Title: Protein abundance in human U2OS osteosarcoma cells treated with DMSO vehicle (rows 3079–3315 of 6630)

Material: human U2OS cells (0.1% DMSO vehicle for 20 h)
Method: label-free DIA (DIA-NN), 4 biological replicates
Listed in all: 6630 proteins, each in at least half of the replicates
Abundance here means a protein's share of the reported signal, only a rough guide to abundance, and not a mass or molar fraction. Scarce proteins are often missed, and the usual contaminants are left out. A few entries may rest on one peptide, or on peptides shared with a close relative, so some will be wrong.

gene,protein_name,share (ppm),detected_in
INPPL1,"Phosphatidylinositol 3,4,5-trisphosphate 5-phosphatase 2",45,4/4
RDH14,Retinol dehydrogenase 14,45,4/4
TMEM192,Transmembrane protein 192,45,4/4
P3H3,Prolyl 3-hydroxylase 3,45,4/4
PDE12,"2',5'-phosphodiesterase 12",45,4/4
ACSL1,Long-chain-fatty-acid--CoA ligase 1,45,4/4
TMEM254,Transmembrane protein 254,45,4/4
MARK1,Serine/threonine-protein kinase MARK1,45,4/4
PRPS2,Ribose-phosphate pyrophosphokinase 2,45,4/4
RIDA,2-iminobutanoate/2-iminopropanoate deaminase,45,4/4
URB2,Unhealthy ribosome biogenesis protein 2 homolog,45,4/4
CDK9,Cyclin-dependent kinase 9,45,4/4
GTF2E2,Transcription initiation factor IIE subunit beta,45,4/4
PTK2,Focal adhesion kinase 1,45,4/4
FNBP1L,Formin-binding protein 1-like,45,4/4
SLX9,Ribosome biogenesis protein SLX9 homolog,45,4/4
POGZ,Pogo transposable element with ZNF domain,45,4/4
SCARF2,Scavenger receptor class F member 2,45,4/4
GTPBP2,GTP-binding protein 2,45,4/4
MMTAG2,Multiple myeloma tumor-associated protein 2,45,4/4
LSM5,U6 snRNA-associated Sm-like protein LSm5,45,4/4
HIRIP3,HIRA-interacting protein 3,45,4/4
ACSL4,Long-chain-fatty-acid--CoA ligase 4,45,4/4
PLCH1,"1-phosphatidylinositol 4,5-bisphosphate phosphodiesterase eta-1",45,4/4
RHBDD2,Rhomboid domain-containing protein 2,45,4/4
MAP3K20,Mitogen-activated protein kinase kinase kinase 20,45,4/4
PIP4P1,"Type 1 phosphatidylinositol 4,5-bisphosphate 4-phosphatase",45,4/4
PPIL2,RING-type E3 ubiquitin-protein ligase PPIL2,45,4/4
TBC1D5,TBC1 domain family member 5,44,4/4
CD99,CD99 antigen,44,4/4
NANP,N-acylneuraminate-9-phosphatase,44,4/4
MOCS3,Adenylyltransferase and sulfurtransferase MOCS3,44,4/4
MRPL13,Large ribosomal subunit protein uL13m,44,4/4
EXOSC9,Exosome complex component RRP45,44,4/4
COMMD2,COMM domain-containing protein 2,44,4/4
TMEM181,Transmembrane protein 181,44,4/4
NXN,Nucleoredoxin,44,4/4
DIAPH2,Protein diaphanous homolog 2,44,4/4
SCD5,Stearoyl-CoA desaturase 5,44,4/4
SYNE2,Nesprin-2,44,4/4
PXMP2,Peroxisomal membrane protein 2,44,4/4
EPB41,Protein 4.1,44,4/4
CADM4,Cell adhesion molecule 4,44,4/4
TERF2IP,Telomeric repeat-binding factor 2-interacting protein 1,44,4/4
SAMD4B,Protein Smaug homolog 2,44,4/4
MRPL34,Large ribosomal subunit protein bL34m,44,4/4
NAA30,N-alpha-acetyltransferase 30,44,4/4
NDUFA12,NADH dehydrogenase [ubiquinone] 1 alpha subcomplex subunit 12,44,4/4
CCDC86,Coiled-coil domain-containing protein 86,44,4/4
TBC1D13,TBC1 domain family member 13,44,4/4
HSD17B7,3-keto-steroid reductase/17-beta-hydroxysteroid dehydrogenase 7,44,4/4
DUSP12,Dual specificity protein phosphatase 12,44,4/4
SEPTIN8,Septin-8,44,4/4
PDRG1,p53 and DNA damage-regulated protein 1,44,4/4
NKRF,NF-kappa-B-repressing factor,44,4/4
ATG9A,Autophagy-related protein 9A,44,4/4
BAIAP2L1,BAR/IMD domain-containing adapter protein 2-like 1,44,4/4
BAZ1B,Tyrosine-protein kinase BAZ1B,44,4/4
MAP3K4,Mitogen-activated protein kinase kinase kinase 4,43,4/4
MAGED1,Melanoma-associated antigen D1,43,4/4
VRK1,Serine/threonine-protein kinase VRK1,43,4/4
NDUFAF7,"Protein arginine methyltransferase NDUFAF7, mitochondrial",43,4/4
REEP6,Receptor expression-enhancing protein 6,43,4/4
JMJD6,Bifunctional arginine demethylase and lysyl-hydroxylase JMJD6,43,4/4
SRFBP1,Serum response factor-binding protein 1,43,4/4
GSTM4,Glutathione S-transferase Mu 4,43,4/4
CETN2,Centrin-2,43,4/4
TRAPPC4,Trafficking protein particle complex subunit 4,43,4/4
PTPN12,Tyrosine-protein phosphatase non-receptor type 12,43,4/4
DNPH1,5-hydroxymethyl-dUMP N-hydrolase,43,4/4
APPL2,DCC-interacting protein 13-beta,43,4/4
MLH1,DNA mismatch repair protein Mlh1,43,4/4
SIRPA,Tyrosine-protein phosphatase non-receptor type substrate 1,43,4/4
RNF7,RING-box protein 2,43,4/4
SLC38A2,Sodium-coupled neutral amino acid symporter 2,43,4/4
CDK4,Cyclin-dependent kinase 4,43,4/4
MSRB3,Methionine-R-sulfoxide reductase B3,43,4/4
TNS3,Tensin-3,43,4/4
AKT2,RAC-beta serine/threonine-protein kinase,43,4/4
INTS13,Integrator complex subunit 13,43,4/4
RAB11FIP5,Rab11 family-interacting protein 5,43,4/4
MCU,"Calcium uniporter protein, mitochondrial",43,4/4
DYNLRB1,Dynein light chain roadblock-type 1,43,4/4
C2orf49,Ashwin,43,4/4
TBL2,Transducin beta-like protein 2,43,4/4
CENPE,Centromere-associated protein E,43,4/4
OSBPL8,Oxysterol-binding protein-related protein 8,43,4/4
SHOC2,Leucine-rich repeat protein SHOC-2,43,4/4
MTX1,Metaxin-1,43,4/4
IPO8,Importin-8,43,4/4
MRPL39,Large ribosomal subunit protein mL39,43,4/4
RPS19BP1,Active regulator of SIRT1,43,4/4
HSPA6,Heat shock 70 kDa protein 6,43,4/4
AGA,N(4)-(beta-N-acetylglucosaminyl)-L-asparaginase,43,4/4
NLE1,Notchless protein homolog 1,43,4/4
RAB27A,Ras-related protein Rab-27A,43,4/4
TMEM9,Proton-transporting V-type ATPase complex assembly regulator TMEM9,43,4/4
UBTD1,Ubiquitin domain-containing protein 1,43,4/4
TTC9C,Tetratricopeptide repeat protein 9C,43,4/4
NAA10,N-alpha-acetyltransferase 10,43,4/4
AP1S1,AP-1 complex subunit sigma-1A,43,4/4
NGLY1,Peptide-N(4)-(N-acetyl-beta-glucosaminyl)asparagine amidase,43,4/4
TEX10,Testis-expressed protein 10,43,4/4
DCTN4,Dynactin subunit 4,43,4/4
ABCB7,"Iron-sulfur clusters transporter ABCB7, mitochondrial",43,4/4
MAP4K4,Mitogen-activated protein kinase kinase kinase kinase 4,43,4/4
CERT1,Ceramide transfer protein,43,4/4
ISG15,Ubiquitin-like protein ISG15,42,4/4
ATL1,Atlastin-1,42,4/4
COL4A1,Collagen alpha-1(IV) chain,42,4/4
C9orf78,Splicing factor C9orf78,42,4/4
UACA,Uveal autoantigen with coiled-coil domains and ankyrin repeats,42,4/4
WASHC5,WASH complex subunit 5,42,4/4
FTH1,Ferritin heavy chain,42,4/4
ATXN2,Ataxin-2,42,4/4
FASTKD2,"FAST kinase domain-containing protein 2, mitochondrial",42,4/4
NUMBL,Numb-like protein,42,4/4
MFSD10,Major facilitator superfamily domain-containing protein 10,42,4/4
CCDC9,Coiled-coil domain-containing protein 9,42,4/4
TRIM33,E3 ubiquitin-protein ligase TRIM33,42,4/4
SMG8,Nonsense-mediated mRNA decay factor SMG8,42,4/4
APP,Amyloid-beta precursor protein,42,4/4
PRPSAP1,Phosphoribosyl pyrophosphate synthase-associated protein 1,42,4/4
PIGU,GPI-anchor transamidase component PIGU,42,4/4
GLTP,Glycolipid transfer protein,42,4/4
PTER,N-acetyltaurine hydrolase,42,4/4
KNTC1,Kinetochore-associated protein 1,42,4/4
RPAP3,RNA polymerase II-associated protein 3,42,4/4
ELP2,Elongator complex protein 2,42,4/4
SPECC1L,Cytospin-A,42,4/4
PLPP3,Phospholipid phosphatase 3,42,4/4
DDX52,Probable ATP-dependent RNA helicase DDX52,42,4/4
GTF3C2,General transcription factor 3C polypeptide 2,42,4/4
DHX33,ATP-dependent RNA helicase DHX33,42,4/4
DCUN1D5,DCN1-like protein 5,42,4/4
PTGR2,Prostaglandin reductase 2,42,4/4
DHX16,Pre-mRNA-splicing factor ATP-dependent RNA helicase DHX16,42,4/4
PPP1R11,E3 ubiquitin-protein ligase PPP1R11,42,4/4
HTATSF1,17S U2 SnRNP complex component HTATSF1,42,4/4
MED17,Mediator of RNA polymerase II transcription subunit 17,42,4/4
GPD1L,Glycerol-3-phosphate dehydrogenase 1-like protein,42,4/4
NRF1,Nuclear respiratory factor 1,42,4/4
OPTN,Optineurin,42,4/4
MCM3AP,Germinal-center associated nuclear protein,42,4/4
TONSL,Tonsoku-like protein,42,4/4
NMT2,Glycylpeptide N-tetradecanoyltransferase 2,42,4/4
LAMTOR2,Ragulator complex protein LAMTOR2,42,4/4
COL6A1,Collagen alpha-1(VI) chain,42,4/4
LEMD2,LEM domain-containing protein 2,42,4/4
MPP7,MAGUK p55 subfamily member 7,42,4/4
EPS15L1,Epidermal growth factor receptor substrate 15-like 1,41,4/4
SNF8,Vacuolar-sorting protein SNF8,41,4/4
TSEN15,tRNA-splicing endonuclease subunit Sen15,41,4/4
COX17,Cytochrome c oxidase copper chaperone,41,4/4
RBFOX2,RNA binding protein fox-1 homolog 2,41,3/4
FMC1,Protein FMC1 homolog,41,4/4
MYO1D,Unconventional myosin-Id,41,4/4
RUSF1,RUS family member 1,41,4/4
HMCES,Abasic site processing protein HMCES,41,4/4
RFT1,Man(5)GlcNAc(2)-PP-dolichol translocation protein RFT1,41,4/4
UBXN4,UBX domain-containing protein 4,41,4/4
VAMP3,Vesicle-associated membrane protein 3,41,4/4
H3-7,Histone H3-7,41,4/4
PRCC,Proline-rich protein PRCC,41,4/4
GPN1,GPN-loop GTPase 1,41,4/4
AMPH,Amphiphysin,41,4/4
DHX40,Probable ATP-dependent RNA helicase DHX40,41,4/4
CNIH4,Protein cornichon homolog 4,41,4/4
UBTD2,Ubiquitin domain-containing protein 2,41,4/4
LLGL1,Lethal(2) giant larvae protein homolog 1,41,4/4
ATP6V1D,V-type proton ATPase subunit D,41,4/4
SUPT16H,FACT complex subunit SPT16,41,4/4
PARP4,Protein mono-ADP-ribosyltransferase PARP4,41,4/4
POP4,Ribonuclease P protein subunit p29,41,4/4
ERBIN,Erbin,41,4/4
CDC20,Cell division cycle protein 20 homolog,41,4/4
DERA,Deoxyribose-phosphate aldolase,41,4/4
MPZL1,Myelin protein zero-like protein 1,41,4/4
SRPK2,SRSF protein kinase 2,41,4/4
ZMYM3,Zinc finger MYM-type protein 3,41,4/4
METTL1,tRNA (guanine-N(7)-)-methyltransferase,41,4/4
GTF3C5,General transcription factor 3C polypeptide 5,41,4/4
SNX18,Sorting nexin-18,41,4/4
CRELD1,Protein disulfide isomerase CRELD1,41,4/4
SULT1A1,Sulfotransferase 1A1,41,4/4
KDM2A,Lysine-specific demethylase 2A,41,4/4
NFIC,Nuclear factor 1 C-type,41,4/4
MRPL55,Large ribosomal subunit protein mL55,41,4/4
DNAJB5,DnaJ homolog subfamily B member 5,40,4/4
RRP9,U3 small nucleolar RNA-interacting protein 2,40,4/4
GNAI1,Guanine nucleotide-binding protein G(i) subunit alpha-1,40,4/4
CHMP4A,Charged multivesicular body protein 4a,40,4/4
MIA3,Transport and Golgi organization protein 1 homolog,40,4/4
RTF2,Replication termination factor 2,40,4/4
CASP7,Caspase-7,40,4/4
TXLNG,Gamma-taxilin,40,4/4
STRN4,Striatin-4,40,4/4
GCDH,"Glutaryl-CoA dehydrogenase, mitochondrial",40,4/4
PUS1,Pseudouridylate synthase 1 homolog,40,4/4
TRAPPC13,Trafficking protein particle complex subunit 13,40,4/4
GCC2,GRIP and coiled-coil domain-containing protein 2,40,4/4
TELO2,Telomere length regulation protein TEL2 homolog,40,4/4
WAPL,Wings apart-like protein homolog,40,4/4
DPY19L1,Protein C-mannosyl-transferase DPY19L1,40,4/4
CENPF,Centromere protein F,40,4/4
IRS1,Insulin receptor substrate 1,40,4/4
DDI2,Protein DDI1 homolog 2,40,4/4
PFKFB2,"6-phosphofructo-2-kinase/fructose-2,6-bisphosphatase 2",40,4/4
GNA11,Guanine nucleotide-binding protein subunit alpha-11,40,4/4
MED15,Mediator of RNA polymerase II transcription subunit 15,40,4/4
HSP90AB3P,Putative heat shock protein HSP 90-beta-3,40,4/4
RBMS2,"RNA-binding motif, single-stranded-interacting protein 2",40,4/4
PLAUR,Urokinase plasminogen activator surface receptor,40,4/4
POLA1,DNA polymerase alpha catalytic subunit,40,4/4
BACH1,Transcription regulator protein BACH1,40,4/4
MRPS18C,Small ribosomal subunit protein bS18m,40,4/4
TRMT1L,tRNA (guanine(27)-N(2))-dimethyltransferase,40,4/4
SLC25A4,ADP/ATP translocase 1,40,4/4
VPS11,Vacuolar protein sorting-associated protein 11 homolog,40,4/4
GAPDHS,"Glyceraldehyde-3-phosphate dehydrogenase, testis-specific",40,4/4
ASAH1,Acid ceramidase,40,4/4
USP3,Ubiquitin carboxyl-terminal hydrolase 3,40,4/4
UBAC2,Ubiquitin-associated domain-containing protein 2,40,4/4
ZFTRAF1,Zinc finger TRAF-type-containing protein 1,40,4/4
VPS45,Vacuolar protein sorting-associated protein 45,40,4/4
RIOX1,Ribosomal oxygenase 1,40,4/4
NFKBIE,NF-kappa-B inhibitor epsilon,40,4/4
PAPOLA,Poly(A) polymerase alpha,40,4/4
PEX11B,Peroxisomal membrane protein 11B,40,4/4
NME6,Nucleoside diphosphate kinase 6,40,4/4
GABARAP,Gamma-aminobutyric acid receptor-associated protein,40,4/4
MAD1L1,Mitotic spindle assembly checkpoint protein MAD1,40,4/4
BRD8,Bromodomain-containing protein 8,40,4/4
NELFCD,Negative elongation factor C/D,40,4/4
HSBP1,Heat shock factor-binding protein 1,40,4/4
MRPS25,Small ribosomal subunit protein mS25,40,4/4
MXRA7,Matrix-remodeling-associated protein 7,40,4/4